Bos taurus Glucosamine 6-phosphate N-acetyltransferase (GNPNAT1) [Q08DV2]

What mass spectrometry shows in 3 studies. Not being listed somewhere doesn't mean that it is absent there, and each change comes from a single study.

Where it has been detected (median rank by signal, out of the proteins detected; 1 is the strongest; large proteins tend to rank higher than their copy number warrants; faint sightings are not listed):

• submandibular gland [no. 410 of 3100 (1 study)]
• granulosa cells [no. 1400 of 4100 (1 study)]
• anterior pituitary [no. 1900 of 3800 (1 study)]